**STK26 (Uncharacterized protein) in Sus scrofa [A0A5G2QWR2]**

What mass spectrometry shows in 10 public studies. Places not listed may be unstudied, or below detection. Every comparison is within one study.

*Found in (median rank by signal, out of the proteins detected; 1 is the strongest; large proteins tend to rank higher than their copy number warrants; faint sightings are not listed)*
* peripheral blood mononuclear cells	no. 610 of 2800 (1 study)
* proximal colon	no. 1100 of 3500 (1 study)
* longissimus dorsi muscle	no. 1600 of 5100 (1 study)
* left ventricle	no. 1700 of 5000 (1 study)
* granulosa cells	no. 1400 of 3100 (1 study)
* distal colon	no. 1500 of 3200 (1 study)
* jejunum	no. 1600 of 3500 (1 study)
* left atrium	no. 2100 of 5200 (1 study)
* right atrium	no. 2200 of 5200 (1 study)
* skeletal muscle	no. 1700 of 3000 (1 study)
* airway leukocytes	no. 1600 of 2400 (1 study)
* right ventricle	no. 2300 of 5000 (1 study)
* heart left ventricle	no. 2100 of 3500 (1 study)
* lung	no. 2700 of 4600 (1 study)
* duodenum	no. 2400 of 3500 (1 study)
* pancreatic ductal organoids	no. 3700 of 8300 (1 study)

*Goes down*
* 6 months vs 0 months old, large-body Lijiang pigs, in longissimus dorsi muscle of large-body Lijiang pigs: 1.5× (n=3)